Escherichia coli K-12 MG1655 co-cultured with Eggerthella lenta in BHI medium without bile acids: cell pellet proteome (1 to 435 of 1307)

Escherichia coli K-12 MG1655, a member of the eight-strain SIHUMIx model of the human gut microbiota, was grown anaerobically in yeast-hemin brain heart infusion medium together with Eggerthella lenta DSM 2243, and cell pellets were collected after 6 hours. E. lenta is a gut bacterium that oxidizes and epimerizes bile acids. This culture received no bile acid and serves as the unstressed co-culture reference for the cholic acid and deoxycholic acid treatments.

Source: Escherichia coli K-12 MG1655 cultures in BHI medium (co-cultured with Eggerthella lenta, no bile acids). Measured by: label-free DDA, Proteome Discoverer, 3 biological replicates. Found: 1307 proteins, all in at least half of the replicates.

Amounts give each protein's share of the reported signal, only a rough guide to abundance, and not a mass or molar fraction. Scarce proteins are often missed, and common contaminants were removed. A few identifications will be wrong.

Elongation factor Tu 1 (tufA): 53000 ppm; Bifunctional aldehyde-alcohol dehydrogenase AdhE (adhE): 42000 ppm; Glyceraldehyde-3-phosphate dehydrogenase A (gapA): 36000 ppm; DNA protection during starvation protein (dps): 33000 ppm; Formate acetyltransferase 1 (pflB): 30000 ppm; Enolase (eno): 23000 ppm; Phosphoglycerate kinase (pgk): 18000 ppm; Glutamate decarboxylase beta (gadB): 14000 ppm; Chaperone protein DnaK (dnaK): 13000 ppm; Pyruvate dehydrogenase E1 component (aceE): 12000 ppm; Chaperonin GroEL (groEL): 12000 ppm; Outer membrane protein A (ompA): 11000 ppm; Small ribosomal subunit protein bS1 (rpsA): 11000 ppm; Trigger factor (tig): 8800 ppm; Elongation factor G (fusA): 8800 ppm; Elongation factor Ts (tsf): 8700 ppm; Chaperone protein ClpB (clpB): 8200 ppm; Small ribosomal subunit protein uS3 (rpsC): 8000 ppm; Large ribosomal subunit protein bL9 (rplI): 7900 ppm; Pyruvate kinase I (pykF): 7800 ppm; Large ribosomal subunit protein uL1 (rplA): 7600 ppm; Small ribosomal subunit protein uS4 (rpsD): 7500 ppm.
Small ribosomal subunit protein uS7 (rpsG): 7400 ppm; Small ribosomal subunit protein uS5 (rpsE): 7100 ppm; NAD(P)H dehydrogenase (quinone) (wrbA): 6900 ppm; Large ribosomal subunit protein uL5 (rplE): 6800 ppm; Fructose-bisphosphate aldolase class 2 (fbaA): 6700 ppm; Large ribosomal subunit protein uL4 (rplD): 6300 ppm; Large ribosomal subunit protein uL6 (rplF): 6000 ppm; DNA-directed RNA polymerase subunit beta' (rpoC): 5800 ppm; Large ribosomal subunit protein uL22 (rplV): 5800 ppm; Large ribosomal subunit protein uL10 (rplJ): 5800 ppm; Large ribosomal subunit protein bL12 (rplL): 5800 ppm; Small ribosomal subunit protein uS2 (rpsB): 5700 ppm; ATP synthase subunit alpha (atpA): 5600 ppm; Lysine--tRNA ligase, heat inducible (lysU): 5500 ppm; Aspartate ammonia-lyase (aspA): 5500 ppm; Large ribosomal subunit protein uL15 (rplO): 5300 ppm; DNA-directed RNA polymerase subunit beta (rpoB): 5200 ppm; Large ribosomal subunit protein uL3 (rplC): 5200 ppm; Phosphoenolpyruvate-protein phosphotransferase (ptsI): 5200 ppm; 6-phosphogluconate dehydrogenase, decarboxylating (gnd): 5000 ppm; Cytosol non-specific dipeptidase (pepD): 5000 ppm; ATP synthase subunit beta (atpD): 4900 ppm.
Catalase-peroxidase (katG): 4900 ppm; Large ribosomal subunit protein uL13 (rplM): 4500 ppm; Dihydrolipoyllysine-residue acetyltransferase component of pyruvate dehydrogenase complex (aceF): 4500 ppm; Small ribosomal subunit protein uS10 (rpsJ): 4500 ppm; DNA-directed RNA polymerase subunit alpha (rpoA): 4500 ppm; Small ribosomal subunit protein uS13 (rpsM): 4400 ppm; Alkyl hydroperoxide reductase C (ahpC): 4300 ppm; Large ribosomal subunit protein uL2 (rplB): 4200 ppm; Dihydrolipoyl dehydrogenase (lpdA): 4100 ppm; Adenylosuccinate synthetase (purA): 3700 ppm; Small ribosomal subunit protein bS16 (rpsP): 3700 ppm; Transaldolase B (talB): 3700 ppm; Co-chaperonin GroES (groES): 3600 ppm; Small ribosomal subunit protein bS6 (rpsF): 3600 ppm; Large ribosomal subunit protein uL24 (rplX): 3500 ppm; Putative selenoprotein YdfZ (ydfZ): 3500 ppm; PTS system glucose-specific EIIA component (crr): 3500 ppm; Phosphate acetyltransferase (pta): 3400 ppm; Large ribosomal subunit protein uL18 (rplR): 3400 ppm; Large ribosomal subunit protein bL19 (rplS): 3300 ppm; Triosephosphate isomerase (tpiA): 3300 ppm; Large ribosomal subunit protein uL11 (rplK): 3200 ppm.
Large ribosomal subunit protein bL17 (rplQ): 3200 ppm; Glucose-6-phosphate isomerase (pgi): 3100 ppm; Pyruvate kinase II (pykA): 3100 ppm; Large ribosomal subunit protein bL25 (rplY): 3000 ppm; Small ribosomal subunit protein uS14 (rpsN): 3000 ppm; Multiphosphoryl transfer protein (fruB): 2900 ppm; ATP-dependent 6-phosphofructokinase isozyme 1 (pfkA): 2900 ppm; Chaperone protein HtpG (htpG): 2800 ppm; Acetate kinase (ackA): 2800 ppm; DNA-binding protein HU-alpha (hupA): 2800 ppm; Protein YgiW (ygiW): 2800 ppm; Outer membrane porin C (ompC): 2800 ppm; 2,3-bisphosphoglycerate-independent phosphoglycerate mutase (gpmI): 2800 ppm; Large ribosomal subunit protein uL14 (rplN): 2800 ppm; DNA-binding protein H-NS (hns): 2800 ppm; Transketolase 1 (tktA): 2700 ppm; Large ribosomal subunit protein uL30 (rpmD): 2700 ppm; Large ribosomal subunit protein uL16 (rplP): 2500 ppm; Uridine phosphorylase (udp): 2400 ppm; Small ribosomal subunit protein uS9 (rpsI): 2400 ppm; Small ribosomal subunit protein uS11 (rpsK): 2400 ppm; L(+)-tartrate dehydratase subunit alpha (ttdA): 2300 ppm.
Phosphocarrier protein HPr (ptsH): 2300 ppm; Translation initiation factor IF-2 (infB): 2300 ppm; D-tagatose-1,6-bisphosphate aldolase subunit GatZ (gatZ): 2300 ppm; Large ribosomal subunit protein uL29 (rpmC): 2300 ppm; Small ribosomal subunit protein uS15 (rpsO): 2300 ppm; Cold shock-like protein CspC (cspC): 2300 ppm; Inorganic pyrophosphatase (ppa): 2200 ppm; ATP-dependent protease ATPase subunit HslU (hslU): 2200 ppm; Fumarate reductase flavoprotein subunit (frdA): 2200 ppm; Small ribosomal subunit protein uS19 (rpsS): 2200 ppm; Glutamate decarboxylase alpha (gadA): 2200 ppm; Small ribosomal subunit protein bS21 (rpsU): 2100 ppm; L(+)-tartrate dehydratase subunit beta (ttdB): 2100 ppm; Biosynthetic arginine decarboxylase (speA): 2000 ppm; Small ribosomal subunit protein bS20 (rpsT): 2000 ppm; Polyribonucleotide nucleotidyltransferase (pnp): 2000 ppm; Serine--tRNA ligase (serS): 2000 ppm; Bacterial non-heme ferritin (ftnA): 2000 ppm; Glutamine synthetase (glnA): 2000 ppm; 5-methyltetrahydropteroyltriglutamate--homocysteine methyltransferase (metE): 1900 ppm; Outer membrane protein Slp (slp): 1900 ppm; Transcription termination factor Rho (rho): 1900 ppm.
Large ribosomal subunit protein bL28 (rpmB): 1900 ppm; Purine nucleoside phosphorylase DeoD-type (deoD): 1900 ppm; Universal stress protein UP12 (uspG): 1800 ppm; Transcriptional regulator YqjI (yqjI): 1800 ppm; ADP-L-glycero-D-manno-heptose-6-epimerase (hldD): 1800 ppm; Large ribosomal subunit protein bL21 (rplU): 1800 ppm; Serine hydroxymethyltransferase (glyA): 1800 ppm; Isoleucine--tRNA ligase (ileS): 1700 ppm; Glycine--tRNA ligase beta subunit (glyS): 1700 ppm; Small ribosomal subunit protein uS8 (rpsH): 1700 ppm; Protein GrpE (grpE): 1700 ppm; 2,3,4,5-tetrahydropyridine-2,6-dicarboxylate N-succinyltransferase (dapD): 1700 ppm; Alanine--tRNA ligase (alaS): 1700 ppm; Small ribosomal subunit protein uS17 (rpsQ): 1600 ppm; Glycine dehydrogenase (decarboxylating) (gcvP): 1600 ppm; 2,3-bisphosphoglycerate-dependent phosphoglycerate mutase (gpmA): 1600 ppm; Hydrogenase-1 large chain (hyaB): 1600 ppm; Thiol peroxidase (tpx): 1600 ppm; Small ribosomal subunit protein uS12 (rpsL): 1500 ppm; Phosphopentomutase (deoB): 1500 ppm; Tryptophanase (tnaA): 1500 ppm; Biodegradative arginine decarboxylase (adiA): 1500 ppm.
L-asparaginase 2 (ansB): 1500 ppm; Malate dehydrogenase (mdh): 1500 ppm; Large ribosomal subunit protein bL33 (rpmG): 1500 ppm; DNA-binding protein HU-beta (hupB): 1500 ppm; Small ribosomal subunit protein bS18 (rpsR): 1500 ppm; Periplasmic oligopeptide-binding protein OppA (oppA): 1400 ppm; 1-phosphofructokinase (fruK): 1400 ppm; S-adenosylmethionine synthase (metK): 1400 ppm; Acyl carrier protein (acpP): 1400 ppm; Phenylalanine--tRNA ligase alpha subunit (pheS): 1400 ppm; Large ribosomal subunit protein bL31 (rpmE): 1400 ppm; D-tagatose-1,6-bisphosphate aldolase subunit GatY (gatY): 1400 ppm; D-alanine--D-alanine ligase A (ddlA): 1400 ppm; KHG/KDPG aldolase (eda): 1400 ppm; Alkyl hydroperoxide reductase subunit F (ahpF): 1400 ppm; Transcription termination/antitermination protein NusA (nusA): 1400 ppm; Large ribosomal subunit protein bL32 (rpmF): 1400 ppm; Threonine--tRNA ligase (thrS): 1400 ppm; Large ribosomal subunit assembly factor BipA (bipA): 1400 ppm; Inosine-5'-monophosphate dehydrogenase (guaB): 1300 ppm; DNA gyrase subunit A (gyrA): 1300 ppm; Cold shock-like protein CspE (cspE): 1300 ppm.
Cell division protein FtsZ (ftsZ): 1300 ppm; Glutamate--tRNA ligase (gltX): 1300 ppm; Aspartate--tRNA ligase (aspS): 1300 ppm; Deoxyribose-phosphate aldolase (deoC): 1300 ppm; Uncharacterized protein YccJ (yccJ): 1300 ppm; Outer membrane lipoprotein SlyB (slyB): 1300 ppm; PTS system mannose-specific EIIAB component (manX): 1300 ppm; Universal stress protein D (uspD): 1300 ppm; Proline--tRNA ligase (proS): 1200 ppm; Ribonuclease E (rne): 1200 ppm; Lon protease (lon): 1200 ppm; Phosphoenolpyruvate carboxylase (ppc): 1200 ppm; Aldehyde reductase YahK (yahK): 1200 ppm; Adenylate kinase (adk): 1200 ppm; Phenylalanine--tRNA ligase beta subunit (pheT): 1200 ppm; Large ribosomal subunit protein bL20 (rplT): 1200 ppm; CTP synthase (pyrG): 1200 ppm; Aminomethyltransferase (gcvT): 1200 ppm; Lysine--tRNA ligase (lysS): 1200 ppm; Acid stress chaperone HdeB (hdeB): 1200 ppm; Large ribosomal subunit protein uL23 (rplW): 1200 ppm; Nucleotide-binding protein YajQ (yajQ): 1200 ppm.
Isocitrate dehydrogenase [NADP] (icd): 1200 ppm; Cysteine desulfurase IscS (iscS): 1100 ppm; Biotin carboxylase (accC): 1100 ppm; Methionine--tRNA ligase (metG): 1100 ppm; Asparagine--tRNA ligase (asnS): 1100 ppm; Chromosome partition protein MukE (mukE): 1100 ppm; Respiratory nitrate reductase 1 alpha chain (narG): 1100 ppm; 3-oxoacyl-[acyl-carrier-protein] reductase FabG (fabG): 1100 ppm; 3-oxoacyl-[acyl-carrier-protein] synthase 1 (fabB): 1100 ppm; Outer membrane protein TolC (tolC): 1100 ppm; Enoyl-[acyl-carrier-protein] reductase [NADH] FabI (fabI): 1100 ppm; Peptidyl-prolyl cis-trans isomerase C (ppiC): 1100 ppm; ATP-dependent Clp protease ATP-binding subunit ClpA (clpA): 1100 ppm; Phosphoenolpyruvate carboxykinase (ATP) (pckA): 1000 ppm; Protein-export protein SecB (secB): 1000 ppm; ATP-dependent 6-phosphofructokinase isozyme 2 (pfkB): 1000 ppm; DNA polymerase I (polA): 1000 ppm; Glutamine--fructose-6-phosphate aminotransferase [isomerizing] (glmS): 1000 ppm; UPF0304 protein YfbU (yfbU): 990 ppm; Superoxide dismutase [Fe] (sodB): 990 ppm; Leucine--tRNA ligase (leuS): 980 ppm; Glycine betaine/proline betaine transport system ATP-binding protein ProV (proV): 980 ppm.
Hydrogenase-2 large chain (hybC): 970 ppm; carbamate kinase (arcC) from Eggerthella lenta: 970 ppm; D-alanyl-D-alanine carboxypeptidase DacA (dacA): 970 ppm; ATP-dependent RNA helicase DeaD (deaD): 960 ppm; Uracil phosphoribosyltransferase (upp): 960 ppm; Galactokinase (galK): 960 ppm; Tyrosine--tRNA ligase (tyrS): 960 ppm; Ribose import binding protein RbsB (rbsB): 960 ppm; Universal stress protein A (uspA): 950 ppm; Large ribosomal subunit protein bL27 (rpmA): 920 ppm; Glutamate/gamma-aminobutyrate antiporter (gadC): 920 ppm; GMP synthase [glutamine-hydrolyzing] (guaA): 910 ppm; Ribosome-associated inhibitor A (raiA): 900 ppm; Outer membrane protein X (ompX): 900 ppm; Chaperone protein Skp (skp): 880 ppm; Malonyl CoA-acyl carrier protein transacylase (fabD): 870 ppm; S-(hydroxymethyl)glutathione dehydrogenase (frmA): 860 ppm; Autonomous glycyl radical cofactor (grcA): 850 ppm; Valine--tRNA ligase (valS): 840 ppm; PEP-dependent dihydroxyacetone kinase, phosphoryl donor subunit DhaM (dhaM): 840 ppm; ATP-dependent Clp protease ATP-binding subunit ClpX (clpX): 830 ppm; UTP--glucose-1-phosphate uridylyltransferase (galU): 820 ppm.
molecular chaperone DnaK (dnaK) from Eggerthella lenta: 820 ppm; Fructose-bisphosphate aldolase class 1 (fbaB): 820 ppm; 2-dehydro-3-deoxyphosphooctonate aldolase (kdsA): 820 ppm; Translation initiation factor IF-3 (infC): 810 ppm; S-ribosylhomocysteine lyase (luxS): 810 ppm; ATP synthase subunit b (atpF): 810 ppm; Glycine cleavage system H protein (gcvH): 810 ppm; Potassium binding protein Kbp (kbp): 800 ppm; Ribose-phosphate pyrophosphokinase (prs): 800 ppm; 6-phosphogluconolactonase (pgl): 790 ppm; ATP synthase gamma chain (atpG): 790 ppm; Lactaldehyde reductase (fucO): 790 ppm; Aerobic glycerol-3-phosphate dehydrogenase (glpD): 780 ppm; DNA gyrase subunit B (gyrB): 770 ppm; Thioredoxin 1 (trxA): 740 ppm; Fumarate reductase iron-sulfur subunit (frdB): 740 ppm; Glutathione reductase (gor): 740 ppm; Fumarate hydratase class I, anaerobic (fumB): 730 ppm; Inducible lysine decarboxylase (cadA): 720 ppm; Mannitol-1-phosphate 5-dehydrogenase (mtlD): 710 ppm; Cell shape-determining protein MreB (mreB): 710 ppm; ATP phosphoribosyltransferase (hisG): 710 ppm.
Protein translocase subunit SecA (secA): 700 ppm; Macrodomain Ori protein (maoP): 700 ppm; Cell division protein ZapB (zapB): 700 ppm; Glutamine--tRNA ligase (glnS): 700 ppm; Integration host factor subunit alpha (ihfA): 690 ppm; Peptidyl-prolyl cis-trans isomerase B (ppiB): 690 ppm; Chaperone SurA (surA): 690 ppm; Probable transcriptional regulatory protein YeeN (yeeN): 690 ppm; Glucose-6-phosphate 1-dehydrogenase (zwf): 680 ppm; ATP-dependent zinc metalloprotease FtsH (ftsH): 680 ppm; Dye-decolorizing peroxidase YfeX (yfeX): 670 ppm; Protein RecA (recA): 670 ppm; Glycerol dehydrogenase (gldA): 660 ppm; Selenide, water dikinase (selD): 650 ppm; Glycerol kinase (glpK): 650 ppm; DNA-directed RNA polymerase subunit omega (rpoZ): 650 ppm; ATP synthase subunit delta (atpH): 640 ppm; Transcription elongation factor GreA (greA): 640 ppm; Uronate isomerase (uxaC): 640 ppm; NADP-dependent 3-hydroxy acid dehydrogenase YdfG (ydfG): 640 ppm; RNA polymerase-binding transcription factor DksA (dksA): 630 ppm; Signal recognition particle receptor FtsY (ftsY): 630 ppm.
Universal stress protein E (uspE): 610 ppm; Periplasmic serine endoprotease DegP (degP): 610 ppm; NH(3)-dependent NAD(+) synthetase (nadE): 610 ppm; Ribosome-recycling factor (frr): 610 ppm; Glutaminase 1 (glsA1): 610 ppm; Nickel-binding periplasmic protein (nikA): 610 ppm; Oxygen-insensitive NAD(P)H nitroreductase (nfsB): 600 ppm; Protease 7 (ompT): 600 ppm; ATP-dependent Clp protease proteolytic subunit (clpP): 590 ppm; Cysteine synthase A (cysK): 590 ppm; Aminopeptidase N (pepN): 580 ppm; Tol-Pal system protein TolB (tolB): 580 ppm; Carbon storage regulator (csrA): 570 ppm; Carbamoyl dehydratase HypE (hypE): 570 ppm; UTP--glucose-1-phosphate uridylyltransferase (galF): 570 ppm; FKBP-type peptidyl-prolyl cis-trans isomerase FkpA (fkpA): 560 ppm; Glucose-1-phosphate thymidylyltransferase 1 (rfbA): 560 ppm; NADPH-dependent aldehyde reductase YqhD (yqhD): 560 ppm; Phosphoglucosamine mutase (glmM): 560 ppm; Methylglyoxal reductase DkgA (dkgA): 560 ppm; Isocitrate lyase (aceA): 550 ppm; Glutamine-binding periplasmic protein (glnH): 540 ppm.
Transaldolase A (talA): 540 ppm; 7alpha-hydroxysteroid dehydrogenase (hdhA): 540 ppm; 3-hydroxydecanoyl-[acyl-carrier-protein] dehydratase (fabA): 540 ppm; 3-oxoacyl-[acyl-carrier-protein] synthase 2 (fabF): 540 ppm; Stationary-phase-induced ribosome-associated protein (sra): 540 ppm; Acetyl-coenzyme A carboxylase carboxyl transferase subunit alpha (accA): 530 ppm; Flavodoxin 1 (fldA): 530 ppm; UDP-galactopyranose mutase (glf): 530 ppm; Peptide chain release factor RF2 (prfB): 530 ppm; Outer membrane protein assembly factor BamA (bamA): 530 ppm; Aspartate aminotransferase (aspC): 530 ppm; Molybdate-binding protein ModA (modA): 520 ppm; Glutamate synthase [NADPH] large chain (gltB): 520 ppm; Thioredoxin reductase (trxB): 520 ppm; 3-mercaptopyruvate sulfurtransferase (sseA): 510 ppm; Chain length determinant protein (wzzB): 510 ppm; Histidinol-phosphate aminotransferase (hisC): 510 ppm; Protein YdgA (ydgA): 510 ppm; DNA-binding protein StpA (stpA): 510 ppm; Putative glucose-6-phosphate 1-epimerase (yeaD): 510 ppm; Nucleoside-specific channel-forming protein Tsx (tsx): 510 ppm; 2-iminobutanoate/2-iminopropanoate deaminase (ridA): 510 ppm.
3,4-dihydroxy-2-butanone 4-phosphate synthase (ribB): 500 ppm; dTDP-glucose 4,6-dehydratase 1 (rfbB): 500 ppm; Septum site-determining protein MinD (minD): 500 ppm; Protein YdgH (ydgH): 500 ppm; Glucans biosynthesis protein G (mdoG): 500 ppm; Cytidine deaminase (cdd): 500 ppm; threonine--tRNA ligase (thrS) from Eggerthella lenta: 490 ppm; Transcription termination/antitermination protein NusG (nusG): 490 ppm; Ribose-5-phosphate isomerase A (rpiA): 490 ppm; RNA polymerase sigma factor RpoD (rpoD): 490 ppm; 6,7-dimethyl-8-ribityllumazine synthase (ribE): 490 ppm; NADH-quinone oxidoreductase subunit B (nuoB): 480 ppm; Periplasmic chaperone PpiD (ppiD): 480 ppm; tRNA-2-methylthio-N(6)-dimethylallyladenosine synthase (miaB): 470 ppm; Histidinol dehydrogenase (hisD): 470 ppm; Probable L,D-transpeptidase YnhG (ynhG): 470 ppm; Histidine biosynthesis bifunctional protein HisIE (hisI): 470 ppm; Regulator of ribonuclease activity A (rraA): 460 ppm; Tryptophan--tRNA ligase (trpS): 460 ppm; Large ribosomal subunit protein bL34 (rpmH): 460 ppm; FKBP-type peptidyl-prolyl cis-trans isomerase SlyD (slyD): 460 ppm; Thiosulfate sulfurtransferase YnjE (ynjE): 450 ppm.
Aerobic respiration control protein ArcA (arcA): 450 ppm; Phosphoglucomutase (pgm): 450 ppm; Uncharacterized protein YqjD (yqjD): 450 ppm; Pyruvate dehydrogenase [ubiquinone] (poxB): 450 ppm; Acid stress chaperone HdeA (hdeA): 450 ppm; NAD-dependent dihydropyrimidine dehydrogenase subunit PreT (preT): 440 ppm; Uncharacterized protein YggE (yggE): 440 ppm; Adenylosuccinate lyase (purB): 440 ppm; Glyoxalase ElbB (elbB): 440 ppm; Lipopolysaccharide export system protein LptA (lptA): 440 ppm; Inhibitor of vertebrate lysozyme (ivy): 440 ppm; Ribosome-binding ATPase YchF (ychF): 420 ppm; NAD-dependent malic enzyme (maeA): 420 ppm; Peptidase B (pepB): 420 ppm; 4-hydroxy-tetrahydrodipicolinate synthase (dapA): 410 ppm; Ribosomal large subunit pseudouridine synthase D (rluD): 400 ppm; Osmotically-inducible putative lipoprotein OsmE (osmE): 400 ppm; Peptide deformylase (def): 400 ppm; Integration host factor subunit beta (ihfB): 400 ppm; D-lactate dehydrogenase (ldhA): 390 ppm; Curved DNA-binding protein (cbpA): 390 ppm; Protein/nucleic acid deglycase 1 (hchA): 390 ppm.
Energy-dependent translational throttle protein EttA (ettA): 390 ppm; tRNA-modifying protein YgfZ (ygfZ): 390 ppm; Formate dehydrogenase-O major subunit (fdoG): 390 ppm; NADH-quinone oxidoreductase subunit C/D (nuoC): 390 ppm; Bifunctional glutathionylspermidine synthetase/amidase (gss): 390 ppm; Acetyl-coenzyme A carboxylase carboxyl transferase subunit beta (accD): 380 ppm; 2-amino-3-ketobutyrate coenzyme A ligase (kbl): 380 ppm; Elongation factor 4 (lepA): 370 ppm; Beta-ketoacyl-[acyl-carrier-protein] synthase III (fabH): 370 ppm; Glutaredoxin 4 (grxD): 370 ppm; Arginine--tRNA ligase (argS): 370 ppm; Glutaredoxin 3 (grxC): 360 ppm; Oligopeptidase A (prlC): 360 ppm; Cold shock protein CspA (cspA): 360 ppm; Universal stress protein F (uspF): 360 ppm; UPF0145 protein YbjQ (ybjQ): 360 ppm; Osmotically-inducible protein Y (osmY): 350 ppm; 3-hydroxyacyl-[acyl-carrier-protein] dehydratase FabZ (fabZ): 350 ppm; Signal recognition particle protein (ffh): 350 ppm; Putative NAD(P)H nitroreductase YdjA (ydjA): 350 ppm; Peptidase T (pepT): 350 ppm; Bifunctional protein HldE (hldE): 350 ppm.
NAD-dependent dihydropyrimidine dehydrogenase subunit PreA (preA): 340 ppm; NADH-quinone oxidoreductase subunit G (nuoG): 340 ppm; Methionine aminopeptidase (map): 340 ppm; Dimethyl sulfoxide reductase DmsA (dmsA): 340 ppm; Ribonuclease R (rnr): 340 ppm; DNA-binding dual transcriptional regulator OmpR (ompR): 340 ppm; 30S ribosomal protein S4 (rpsD) from Eggerthella lenta: 330 ppm; Nus factor SuhB (suhB): 330 ppm; Molybdenum cofactor biosynthesis protein B (moaB): 330 ppm; Multidrug resistance protein MdtE (mdtE): 330 ppm; Molybdopterin molybdenumtransferase (moeA): 330 ppm; RNA chaperone ProQ (proQ): 320 ppm; Probable L,D-transpeptidase YbiS (ybiS): 320 ppm; Translation initiation factor IF-1 (infA): 320 ppm; NAD(P) transhydrogenase subunit alpha (pntA): 320 ppm; Ribonucleotide monophosphatase NagD (nagD): 320 ppm; Purine nucleoside phosphoramidase (hinT): 320 ppm; Respiratory nitrate reductase 1 beta chain (narH): 320 ppm; Copper-exporting P-type ATPase (copA): 310 ppm; translation elongation factor Ts (tsf) from Eggerthella lenta: 310 ppm; Histidine--tRNA ligase (hisS): 310 ppm; Probable acrylyl-CoA reductase AcuI (acuI): 310 ppm.
PTS system glucose-specific EIICB component (ptsG): 310 ppm; Glutathione synthetase (gshB): 310 ppm; Iron-sulfur cluster assembly scaffold protein IscU (iscU): 310 ppm; Riboflavin synthase (ribC): 310 ppm; UPF0381 protein YfcZ (yfcZ): 300 ppm; Chaperone protein HscA (hscA): 300 ppm; Surface composition regulator (glgS): 300 ppm; 30S ribosomal protein S5 (rpsE) from Eggerthella lenta: 300 ppm; tRNA (cytidine/uridine-2'-O-)-methyltransferase TrmJ (trmJ): 300 ppm; Multidrug efflux pump subunit AcrA (acrA): 290 ppm; Histidine biosynthesis bifunctional protein HisB (hisB): 290 ppm; Formate hydrogenlyase subunit 5 (hycE): 290 ppm; Mannose-6-phosphate isomerase (manA): 290 ppm; Phosphoserine aminotransferase (serC): 290 ppm; 7-carboxy-7-deazaguanine synthase (queE): 290 ppm; pyruvate:ferredoxin (flavodoxin) oxidoreductase (WP_015760978.1) from Eggerthella lenta: 290 ppm; GTPase Der (der): 290 ppm; 1,4-dihydroxy-2-naphthoyl-CoA synthase (menB): 280 ppm; Glutamate-1-semialdehyde 2,1-aminomutase (hemL): 280 ppm; PhoH-like protein (ybeZ): 280 ppm; ATP synthase epsilon chain (atpC): 280 ppm; Phosphoribosylaminoimidazole-succinocarboxamide synthase (purC): 280 ppm.
Uncharacterized protein YecF (yecF): 280 ppm; Glycine--tRNA ligase alpha subunit (glyQ): 280 ppm; Aspartate-semialdehyde dehydrogenase (asd): 280 ppm; Dihydrolipoyllysine-residue succinyltransferase component of 2-oxoglutarate dehydrogenase complex (sucB): 280 ppm; Ribosomal protein uL3 glutamine methyltransferase (prmB): 270 ppm; PTS system galactitol-specific EIIA component (gatA): 270 ppm; Elongation factor P (efp): 270 ppm; DNA-binding transcriptional dual regulator CRP (crp): 270 ppm; Outer membrane protein assembly factor BamD (bamD): 270 ppm; Peptidase E (pepE): 270 ppm; Peptide chain release factor RF3 (prfC): 270 ppm; Ferric uptake regulation protein (fur): 270 ppm; Nitrate/nitrite response regulator protein NarL (narL): 270 ppm; Lipoyl synthase (lipA): 270 ppm; Phosphoheptose isomerase (gmhA): 270 ppm; Gamma-glutamyl phosphate reductase (proA): 270 ppm; Adenosine deaminase (add): 270 ppm.

The most abundant proteins are translation elongation factors, ribosomal proteins, glycolytic enzymes and the fermentation enzymes AdhE and pyruvate formate-lyase (PflB), consistent with anaerobic growth. The starvation-protection protein Dps and the acid-resistance glutamate decarboxylase GadB also rank high. Because the pellet contains both species, a minority of the identified proteins come from E. lenta.